== Vesicle lipids from CD36 knockout versus wild-type mouse endothelial cells, BSA control ==

CD36 is a scavenger receptor and fatty acid translocase that endothelial cells use to take up and pass on fatty acids. The study links it to ceramide generation in caveolae and to packaging fatty acids into secreted small extracellular vesicles. Here, endothelial cells lacking CD36 were compared with wild-type cells, both serum-starved and given BSA alone. Vesicles released over 48 hours were profiled for lipids by reversed-phase liquid chromatography–mass spectrometry in positive mode.

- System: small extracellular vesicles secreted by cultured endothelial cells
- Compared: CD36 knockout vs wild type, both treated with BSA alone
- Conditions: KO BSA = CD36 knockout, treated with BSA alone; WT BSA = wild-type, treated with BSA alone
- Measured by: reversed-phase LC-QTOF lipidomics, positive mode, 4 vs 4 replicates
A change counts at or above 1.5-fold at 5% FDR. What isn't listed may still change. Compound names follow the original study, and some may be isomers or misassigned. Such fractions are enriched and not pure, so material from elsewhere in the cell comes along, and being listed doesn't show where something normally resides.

Of 127 compounds tested, none was higher and 1 lower in “KO BSA” than in “WT BSA”.

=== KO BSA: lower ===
HexCer 18:1;O2/16:0: 6.3×, 4/4 agree.

The hexosylceramide HexCer 18:1;O2/16:0 is lower in vesicles from knockout cells. Hexosylceramides are made from ceramide, so this fits a role for CD36 in ceramide formation. The knockout and wild-type cells are separately derived preparations, so differences between cell isolations could contribute.